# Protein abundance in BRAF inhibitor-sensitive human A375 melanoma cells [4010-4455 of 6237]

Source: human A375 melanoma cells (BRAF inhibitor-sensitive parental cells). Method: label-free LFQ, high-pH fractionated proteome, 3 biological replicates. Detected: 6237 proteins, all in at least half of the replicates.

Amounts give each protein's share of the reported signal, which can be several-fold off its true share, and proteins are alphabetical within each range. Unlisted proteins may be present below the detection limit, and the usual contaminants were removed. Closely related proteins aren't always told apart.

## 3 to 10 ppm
Gene name	Protein name
ABCB10	ATP-binding cassette sub-family B member 10, mitochondrial
ABHD11	sn-1-specific diacylglycerol lipase ABHD11
ABHD12	Lysophosphatidylserine lipase ABHD12
ACAP2	Arf-GAP with coiled-coil, ANK repeat and PH domain-containing protein 2
ACBD5	Acyl-CoA-binding domain-containing protein 5
ACOT13	Acyl-coenzyme A thioesterase 13
ACOX3	Peroxisomal acyl-coenzyme A oxidase 3
ACTR5	Actin-related protein 5
ACTR6	Actin-related protein 6
AGPAT5	1-acyl-sn-glycerol-3-phosphate acyltransferase epsilon
AHNAK2	Protein AHNAK2
AKAP10	A-kinase anchor protein 10, mitochondrial
ALKBH8	tRNA (carboxymethyluridine(34)-5-O)-methyltransferase ALKBH8
AMD1	S-adenosylmethionine decarboxylase proenzyme
ANKRD13A	Ankyrin repeat domain-containing protein 13A
AP1G2	AP-1 complex subunit gamma-like 2
APTX	Aprataxin
ARHGAP4	Rho GTPase-activating protein 4
ARHGDIB	Rho GDP-dissociation inhibitor 2
ARHGEF10	Rho guanine nucleotide exchange factor 10
ARHGEF40	Rho guanine nucleotide exchange factor 40
ARID1B	AT-rich interactive domain-containing protein 1B
ARIH2	E3 ubiquitin-protein ligase ARIH2
ARL6	ADP-ribosylation factor-like protein 6
ARMC10	Armadillo repeat-containing protein 10
ARRB1	Beta-arrestin-1
ASPM	Abnormal spindle-like microcephaly-associated protein
ATE1	Arginyl-tRNA--protein transferase 1
ATG101	Autophagy-related protein 101
ATG4C	Cysteine protease ATG4C
ATG9A	Autophagy-related protein 9A
ATN1	Atrophin-1
ATP2B1	Plasma membrane calcium-transporting ATPase 1
ATP6V0A2	V-type proton ATPase 116 kDa subunit a 2
B3GLCT	Beta-1,3-glucosyltransferase
BAG1	BAG family molecular chaperone regulator 1
BAG5	BAG family molecular chaperone regulator 5
BAIAP2L1	BAR/IMD domain-containing adapter protein 2-like 1
BBX	HMG box transcription factor BBX
BCKDK	Branched-chain alpha-ketoacid dehydrogenase kinase
BCS1L	Mitochondrial chaperone BCS1
BECN1	Beclin-1
BIRC2	Baculoviral IAP repeat-containing protein 2
BLOC1S1	Biogenesis of lysosome-related organelles complex 1 subunit 1
BOD1	Biorientation of chromosomes in cell division protein 1
BORCS5	BLOC-1-related complex subunit 5
BPTF	Nucleosome-remodeling factor subunit BPTF
BRD3	Bromodomain-containing protein 3
C11orf54	Ester hydrolase C11orf54
C2CD5	C2 domain-containing protein 5
C2orf49	Ashwin
C8orf33	UPF0488 protein C8orf33
CALCOCO2	Calcium-binding and coiled-coil domain-containing protein 2
CARNMT1	Carnosine N-methyltransferase
CASC3	Protein CASC3
CASP6	Caspase-6
CBX1	Chromobox protein homolog 1
CBX4	E3 SUMO-protein ligase CBX4
CCDC134	Coiled-coil domain-containing protein 134
CCDC137	Coiled-coil domain-containing protein 137
CCDC88A	Girdin
CCN1	CCN family member 1
CCND1	G1/S-specific cyclin-D1
CDC34	Ubiquitin-conjugating enzyme E2 R1
CDC42EP2	Cdc42 effector protein 2
CDC42EP3	Cdc42 effector protein 3
CDCA3	Cell division cycle-associated protein 3
CDCA7L	Cell division cycle-associated 7-like protein
CDKN2C	Cyclin-dependent kinase 4 inhibitor C
CENPH	Centromere protein H
CEP76	Centrosomal protein of 76 kDa
CHID1	Chitinase domain-containing protein 1
CHTF8	Chromosome transmission fidelity protein 8 homolog
CKB	Creatine kinase B-type
CNOT8	CCR4-NOT transcription complex subunit 8
CNPY3	Protein canopy homolog 3
CNPY4	Protein canopy homolog 4
CNTNAP1	Contactin-associated protein 1
CNTNAP3	Contactin-associated protein-like 3
COG6	Conserved oligomeric Golgi complex subunit 6
COG8	Conserved oligomeric Golgi complex subunit 8
COL4A1/COL4A5	Collagen alpha-1(IV) chain
COL9A3	Collagen alpha-3(IX) chain
COMMD1	COMM domain-containing protein 1
COQ8A	Atypical kinase COQ8A, mitochondrial
CORO1A	Coronin-1A
COX11	Cytochrome c oxidase assembly protein COX11, mitochondrial
CPEB4	Cytoplasmic polyadenylation element-binding protein 4
CPPED1	Serine/threonine-protein phosphatase CPPED1
CPT1A	Carnitine O-palmitoyltransferase 1, liver isoform
CREM	cAMP-responsive element modulator
CSNK1G3	Casein kinase I isoform gamma-3
CSTF2T	Cleavage stimulation factor subunit 2 tau variant
CTU1	Cytoplasmic tRNA 2-thiolation protein 1
CTU2	Cytoplasmic tRNA 2-thiolation protein 2
CUSTOS	Protein CUSTOS
CXXC1	CXXC-type zinc finger protein 1
CYP20A1	Cytochrome P450 20A1
DAXX	Death domain-associated protein 6
DBT	Lipoamide acyltransferase component of branched-chain alpha-keto acid dehydrogenase complex, mitochondrial
DCTN5	Dynactin subunit 5
DDX52	Probable ATP-dependent RNA helicase DDX52
DEGS1	Sphingolipid delta(4)-desaturase DES1
DENND10/DENND10P1	DENN domain-containing protein 10
DGKA	Diacylglycerol kinase alpha
DHX32	Putative pre-mRNA-splicing factor ATP-dependent RNA helicase DHX32
DHX34	Probable ATP-dependent RNA helicase DHX34
DHX35	Probable ATP-dependent RNA helicase DHX35
DIAPH2	Protein diaphanous homolog 2
DLGAP4	Disks large-associated protein 4
DNAJB4	DnaJ homolog subfamily B member 4
DNTTIP1	Deoxynucleotidyltransferase terminal-interacting protein 1
DPH5	Diphthine methyl ester synthase
DPM3	Dolichol-phosphate mannosyltransferase subunit 3
DSN1	Kinetochore-associated protein DSN1 homolog
DTL	Denticleless protein homolog
DTX3L	E3 ubiquitin-protein ligase DTX3L
DUS2	tRNA-dihydrouridine(20) synthase [NAD(P)+]-like
DUSP23	Dual specificity protein phosphatase 23
DVL2	Segment polarity protein dishevelled homolog DVL-2
EEF2K	Eukaryotic elongation factor 2 kinase
EGLN1	Egl nine homolog 1
ELL	RNA polymerase II elongation factor ELL
ELP6	Elongator complex protein 6
EMILIN1	EMILIN-1
ENSP00000344848_p.A2057V	
ENSP00000423822_p.K182R	
ENSP00000432487_p.(7_10)insP_P	
EPS8L2	Epidermal growth factor receptor kinase substrate 8-like protein 2
ERBB3	Receptor tyrosine-protein kinase erbB-3
ERCC5	DNA excision repair protein ERCC-5
ERF	ETS domain-containing transcription factor ERF
ERI3	ERI1 exoribonuclease 3
ERRFI1	ERBB receptor feedback inhibitor 1
ERVK3-1	Endogenous retrovirus group K3 member 1
ETNK1	ethanolamine kinase
ETV6	Transcription factor ETV6
FAM111A	Serine protease FAM111A
FAM120B	Constitutive coactivator of peroxisome proliferator-activated receptor gamma
FAM20B	Glycosaminoglycan xylosylkinase
FAM210A	Protein FAM210A
FAM53C	Protein FAM53C
FAM83G	Protein FAM83G
FANCD2	Fanconi anemia group D2 protein
FBXL12	F-box/LRR-repeat protein 12
FBXW11	F-box/WD repeat-containing protein 11
FMNL1	Formin-like protein 1
FXN	Frataxin, mitochondrial
GABPB1	GA-binding protein subunit beta-1
GALNT7	N-acetylgalactosaminyltransferase 7
GBP1	Guanylate-binding protein 1
GDAP2	Ganglioside-induced differentiation-associated protein 2
GEMIN2	Gem-associated protein 2
GEMIN8	Gem-associated protein 8
GMNN	Geminin
GORASP2	Golgi reassembly-stacking protein 2
GOSR2	Golgi SNAP receptor complex member 2
GPATCH11	G patch domain-containing protein 11
GPN3	GPN-loop GTPase 3
GRK2	Beta-adrenergic receptor kinase 1
GTF2E1	General transcription factor IIE subunit 1
GTF2H3	General transcription factor IIH subunit 3
GUSB	Beta-glucuronidase
HAUS5	HAUS augmin-like complex subunit 5
HAUS7	HAUS augmin-like complex subunit 7
HEBP1	Heme-binding protein 1
HELZ	Probable helicase with zinc finger domain
HEMK2	Methyltransferase HEMK2
HINT3	Adenosine 5'-monophosphoramidase HINT3
HLA-C	HLA class I histocompatibility antigen, C alpha chain
HLCS	Biotin--protein ligase
HPDL	4-hydroxyphenylpyruvate dioxygenase-like protein
HS1BP3	HCLS1-binding protein 3
HSDL1	Inactive hydroxysteroid dehydrogenase-like protein 1
IFT22	Intraflagellar transport protein 22 homolog
IFT27	Intraflagellar transport protein 27 homolog
IGF1R	Insulin-like growth factor 1 receptor
IGSF8	Immunoglobulin superfamily member 8
INIP	SOSS complex subunit C
INPP4B	Inositol polyphosphate 4-phosphatase type II
INTS2	Integrator complex subunit 2
INTS6	Integrator complex subunit 6
INTS8	Integrator complex subunit 8
ISCA1	Iron-sulfur cluster assembly 1 homolog, mitochondrial
ISG15	Ubiquitin-like protein ISG15
ISOC2	Isochorismatase domain-containing protein 2
ISYNA1	Inositol-3-phosphate synthase 1
ITGA4	Integrin alpha-4
ITGB8	Integrin beta-8
KBTBD4	Kelch repeat and BTB domain-containing protein 4
KCMF1	E3 ubiquitin-protein ligase KCMF1
KCTD5	BTB/POZ domain-containing protein KCTD5
KEAP1	Kelch-like ECH-associated protein 1
KIAA2013	Uncharacterized protein KIAA2013
KIF13B	Kinesin-like protein KIF13B
KIF20B	Kinesin-like protein KIF20B
KIF3A	Kinesin-like protein KIF3A
KIF3B	Kinesin-like protein KIF3B
L1RE1	LINE-1 retrotransposable element ORF1 protein
L2HGDH	L-2-hydroxyglutarate dehydrogenase, mitochondrial
L3HYPDH	Trans-3-hydroxy-L-proline dehydratase
LAMA5	Laminin subunit alpha-5
LBR	Delta(14)-sterol reductase LBR
LGMN	Legumain
LIMD2	LIM domain-containing protein 2
LOXL2	Lysyl oxidase homolog 2
LRCH3	DISP complex protein LRCH3
LRP8	Low-density lipoprotein receptor-related protein 8
LRRC8A	Volume-regulated anion channel subunit LRRC8A
LSM14A	Protein LSM14 homolog A
LZTR1	Leucine-zipper-like transcriptional regulator 1
MACROD1	ADP-ribose glycohydrolase MACROD1
MAFF	Transcription factor MafF
MAP2K7	Dual specificity mitogen-activated protein kinase kinase 7
MAPKAPK3	MAP kinase-activated protein kinase 3
MCCC1	Methylcrotonoyl-CoA carboxylase subunit alpha, mitochondrial
MEAF6	Chromatin modification-related protein MEAF6
MED20	Mediator of RNA polymerase II transcription subunit 20
MET	Hepatocyte growth factor receptor
MGME1	Mitochondrial genome maintenance exonuclease 1
MID1	E3 ubiquitin-protein ligase Midline-1
MIER1	Mesoderm induction early response protein 1
MINDY4	Probable ubiquitin carboxyl-terminal hydrolase MINDY-4
MIS18BP1	Mis18-binding protein 1
MKI67	Proliferation marker protein Ki-67
MLST8	Target of rapamycin complex subunit LST8
MMTAG2	Multiple myeloma tumor-associated protein 2
MORF4L2	Mortality factor 4-like protein 2
MPDU1	Mannose-P-dolichol utilization defect 1 protein
MPHOSPH8	M-phase phosphoprotein 8
MPST	3-mercaptopyruvate sulfurtransferase
MPZL1	Myelin protein zero-like protein 1
MRPL10	Large ribosomal subunit protein uL10m
MRPL18	Large ribosomal subunit protein uL18m
MRPL2	Large ribosomal subunit protein uL2m
MRPL41	Large ribosomal subunit protein mL41
MRPL53	Large ribosomal subunit protein mL53
MRPS12	Small ribosomal subunit protein uS12m
MRPS14	Small ribosomal subunit protein uS14m
MRPS18A	Large ribosomal subunit protein mL66
MRPS24	Small ribosomal subunit protein uS3m
MRTFB	Myocardin-related transcription factor B
MSL3	MSL complex subunit 3
MTCH1	Mitochondrial carrier homolog 1
MTG1	Mitochondrial ribosome-associated GTPase 1
MTIF2	Translation initiation factor IF-2, mitochondrial
MTX3	Metaxin-3
NAA30	N-alpha-acetyltransferase 30
NAF1	H/ACA ribonucleoprotein complex non-core subunit NAF1
NBEA	Neurobeachin
NCKIPSD	NCK-interacting protein with SH3 domain
NCOA3	Nuclear receptor coactivator 3
NCS1	Neuronal calcium sensor 1
NDE1	Nuclear distribution protein nudE homolog 1
NDUFC1	NADH dehydrogenase [ubiquinone] 1 subunit C1, mitochondrial
NECAP1	Adaptin ear-binding coat-associated protein 1
NFIB	Nuclear factor 1 B-type
NID1	Nidogen-1
NIPBL	Nipped-B-like protein
NKTR	NK-tumor recognition protein
NOA1	Nitric oxide-associated protein 1
NOL12	Nucleolar protein 12
NOS1AP	Carboxyl-terminal PDZ ligand of neuronal nitric oxide synthase protein
NOTCH2	Neurogenic locus notch homolog protein 2
NQO2	Ribosyldihydronicotinamide dehydrogenase [quinone]
NR2C2AP	Nuclear receptor 2C2-associated protein
NSDHL	Sterol-4-alpha-carboxylate 3-dehydrogenase, decarboxylating
NSL1	Kinetochore-associated protein NSL1 homolog
NUDT1	Oxidized purine nucleoside triphosphate hydrolase
NUDT12	NAD-capped RNA hydrolase NUDT12
ODR4	Protein odr-4 homolog
OPTN	Optineurin
ORC2	Origin recognition complex subunit 2
OSBPL8	Oxysterol-binding protein-related protein 8
OSGEP	tRNA N6-adenosine threonylcarbamoyltransferase
PACS1	Phosphofurin acidic cluster sorting protein 1
PALS1	Protein PALS1
PARG	Poly(ADP-ribose) glycohydrolase
PARP10	Protein mono-ADP-ribosyltransferase PARP10
PARP2	Poly [ADP-ribose] polymerase 2
PAWR	PRKC apoptosis WT1 regulator protein
PDCL	Phosducin-like protein
PDE4DIP	Myomegalin
PDE6D	Retinal rod rhodopsin-sensitive cGMP 3',5'-cyclic phosphodiesterase subunit delta
PDLIM2	PDZ and LIM domain protein 2
PDZD11	PDZ domain-containing protein 11
PEX19	Peroxisomal biogenesis factor 19
PHKG2	Phosphorylase b kinase gamma catalytic chain, liver/testis isoform
PHLDB1	Pleckstrin homology-like domain family B member 1
PIGK	GPI-anchor transamidase
PIK3C2A	Phosphatidylinositol 4-phosphate 3-kinase C2 domain-containing subunit alpha
PIKFYVE	1-phosphatidylinositol 3-phosphate 5-kinase
PLD3	5'-3' exonuclease PLD3
PLEKHO2	Pleckstrin homology domain-containing family O member 2
POLE	DNA polymerase epsilon catalytic subunit A
POLE4	DNA polymerase epsilon subunit 4
POLR2I	DNA-directed RNA polymerase II subunit RPB9
POMK	Protein O-mannose kinase
POP7	Ribonuclease P protein subunit p20
PPIC	Peptidyl-prolyl cis-trans isomerase C
PPP2R3A	Serine/threonine-protein phosphatase 2A regulatory subunit B'' subunit alpha
PPP2R5C	Serine/threonine-protein phosphatase 2A 56 kDa regulatory subunit gamma isoform
PPT2	Lysosomal thioesterase PPT2
PREX1	Phosphatidylinositol 3,4,5-trisphosphate-dependent Rac exchanger 1 protein
PRNP	Major prion protein
PRPF39	Pre-mRNA-processing factor 39
PRR12	Proline-rich protein 12
PRSS23	Serine protease 23
PTGR3	Prostaglandin reductase 3
PTK7	Inactive tyrosine-protein kinase 7
PTPRF	Receptor-type tyrosine-protein phosphatase F
PUS3	tRNA pseudouridine(38/39) synthase
PXDN	Peroxidasin homolog
RAB11FIP1	Rab11 family-interacting protein 1
RAB32	Ras-related protein Rab-32
RAB9A	Ras-related protein Rab-9A
RAD1	Cell cycle checkpoint protein RAD1
RAD51	DNA repair protein RAD51 homolog 1
RAD54L2	Helicase ARIP4
RALGAPB	Ral GTPase-activating protein subunit beta
RANGRF	Ran guanine nucleotide release factor
RB1CC1	RB1-inducible coiled-coil protein 1
RBIS	Ribosomal biogenesis factor
RBL1	Retinoblastoma-like protein 1
RBM5	RNA-binding protein 5
RDH13	Retinol dehydrogenase 13
REEP4	Receptor expression-enhancing protein 4
REEP5	Receptor expression-enhancing protein 5
RFTN1	Raftlin
RGPD3	RanBP2-like and GRIP domain-containing protein 3
RIMOC1	RAB7A-interacting MON1-CCZ1 complex subunit 1
RNF14	E3 ubiquitin-protein ligase RNF14
RNF181	E3 ubiquitin-protein ligase RNF181
RPS19BP1	Active regulator of SIRT1
RPS6KB1	Ribosomal protein S6 kinase beta-1
RRAS2	Ras-related protein R-Ras2
RRN3	RNA polymerase I-specific transcription initiation factor RRN3
RRP36	Ribosomal RNA processing protein 36 homolog
RSBN1L	Lysine-specific demethylase RSBN1L
RSRC2	Arginine/serine-rich coiled-coil protein 2
RUNDC1	RUN domain-containing protein 1
RXRB	Retinoic acid receptor RXR-beta
SATB2	DNA-binding protein SATB2
SDE2	Splicing regulator SDE2
SELENOI	Ethanolaminephosphotransferase 1
SERPINA3	Alpha-1-antichymotrypsin
SHTN1	Shootin-1
SIN3B	Paired amphipathic helix protein Sin3b
SIPA1	Signal-induced proliferation-associated protein 1
SLAIN2	SLAIN motif-containing protein 2
SLC12A4	Solute carrier family 12 member 4
SLC25A20	Mitochondrial carnitine/acylcarnitine carrier protein
SLC2A3/SLC2A14	Solute carrier family 2, facilitated glucose transporter member 3
SLC35B2	Adenosine 3'-phospho 5'-phosphosulfate transporter 1
SLC38A1	Sodium-coupled neutral amino acid symporter 1
SMAD5	Mothers against decapentaplegic homolog 5
SMAP1	Stromal membrane-associated protein 1
SMIM20	Small integral membrane protein 20
SMYD3	Histone-lysine N-methyltransferase SMYD3
SNCA	Alpha-synuclein
SNX15	Sorting nexin-15
SOS1	Son of sevenless homolog 1
SPAG1	Sperm-associated antigen 1
SPPL2A	Signal peptide peptidase-like 2A
SRCAP	Helicase SRCAP
STARD13	StAR-related lipid transfer protein 13
STAT2	Signal transducer and activator of transcription 2
STEEP1	STING ER exit protein
STIM1	Stromal interaction molecule 1
STK26	Serine/threonine-protein kinase 26
STK39	STE20/SPS1-related proline-alanine-rich protein kinase
STX10	Syntaxin-10
STX4	Syntaxin-4
SUMO2/SUMO4	Small ubiquitin-related modifier 2
SUPT7L	STAGA complex 65 subunit gamma
SYDE1	Rho GTPase-activating protein SYDE1
SYF2	Pre-mRNA-splicing factor SYF2
SYNPO	Synaptopodin
SYNRG	Synergin gamma
TADA3	Transcriptional adapter 3
TAF1	Transcription initiation factor TFIID subunit 1
TAF1C	TATA box-binding protein-associated factor RNA polymerase I subunit C
TAF9B/TAF9	Transcription initiation factor TFIID subunit 9B
TARBP2	RISC-loading complex subunit TARBP2
TBC1D2	TBC1 domain family member 2A
TBPL1	TATA box-binding protein-like 1
TCF7L2	Transcription factor 7-like 2
TEAD1	Transcriptional enhancer factor TEF-1
TFDP1	Transcription factor Dp-1
THAP11	THAP domain-containing protein 11
THTPA	Thiamine-triphosphatase
TMED8	Protein TMED8
TMEM63B	Mechanosensitive cation channel TMEM63B
TOP3A	DNA topoisomerase 3-alpha
TPBG	Trophoblast glycoprotein
TPMT	Thiopurine S-methyltransferase
TRAF1	TNF receptor-associated factor 1
TRAF7	E3 ubiquitin-protein ligase TRAF7
TRAPPC2B/TRAPPC2	Trafficking protein particle complex subunit 2B
TRAPPC2L	Trafficking protein particle complex subunit 2-like protein
TRAPPC6B	Trafficking protein particle complex subunit 6B
TRIM27	Zinc finger protein RFP
TRMT13	tRNA:m(4)X modification enzyme TRM13 homolog
TRUB2	Pseudouridylate synthase TRUB2, mitochondrial
TSC22D4	TSC22 domain family protein 4
TTC19	Tetratricopeptide repeat protein 19, mitochondrial
TUBGCP4	Gamma-tubulin complex component 4
UBE2B	Ubiquitin-conjugating enzyme E2 B
UBP1	Upstream-binding protein 1
UBR2	E3 ubiquitin-protein ligase UBR2
UHRF2	E3 ubiquitin-protein ligase UHRF2
UPF3B	Regulator of nonsense transcripts 3B
UVRAG	UV radiation resistance-associated gene protein
UXT	Protein UXT
VAMP7	Vesicle-associated membrane protein 7
VAV2	Guanine nucleotide exchange factor VAV2
VIPAS39	Spermatogenesis-defective protein 39 homolog
VPS13B	Intermembrane lipid transfer protein VPS13B
VPS50	Syndetin
VPS51	Vacuolar protein sorting-associated protein 51 homolog
VPS52	Vacuolar protein sorting-associated protein 52 homolog
WDCP	WD repeat and coiled-coil-containing protein
WDR45B	WD repeat domain phosphoinositide-interacting protein 3
WDR47	WD repeat-containing protein 47
WDR62	WD repeat-containing protein 62
WDR7	WD repeat-containing protein 7
WWP2	NEDD4-like E3 ubiquitin-protein ligase WWP2
XIAP	E3 ubiquitin-protein ligase XIAP
XPNPEP3	Xaa-Pro aminopeptidase 3
YBEY	Endoribonuclease YbeY
YIPF4	Protein YIPF4
YIPF6	Protein YIPF6
YJU2	Splicing factor YJU2
YTHDC2	3'-5' RNA helicase YTHDC2
ZBTB8OS	Protein archease
ZCCHC3	Zinc finger CCHC domain-containing protein 3
ZEB1	Zinc finger E-box-binding homeobox 1
ZFAND5	AN1-type zinc finger protein 5
ZFHX3	Zinc finger homeobox protein 3
ZFYVE16	Zinc finger FYVE domain-containing protein 16
ZNF217	Zinc finger protein 217
ZNF346	Zinc finger protein 346
ZNF385A	Zinc finger protein 385A
ZNF609	Zinc finger protein 609
ZNF706	Zinc finger protein 706
ZNFX1	NFX1-type zinc finger-containing protein 1